== ZMO0388 (Uncharacterized protein), Zymomonas mobilis ==

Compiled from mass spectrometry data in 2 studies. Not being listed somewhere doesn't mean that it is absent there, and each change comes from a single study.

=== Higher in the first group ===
- extracellular fraction (culture supernatant) of Zymomonas mobilis ZM4 expressing Caulobacter crescentus glycosyl hydrolase GH3; sucrose-adapted growth vs glucose growth: 11x (n=3)

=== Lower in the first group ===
- anaerobic minimal-medium cultures of Zymomonas mobilis ZM4 grown on glucose; ammonium-limited shift to N2 fixation (2 h) vs ammonium-replete control at 2 h: 2x (n=2)
- anaerobic minimal-medium cultures of Zymomonas mobilis ZM4 grown on glucose; 6 h vs first sample during ammonium-limited shift to N2 fixation: 5x (n=3)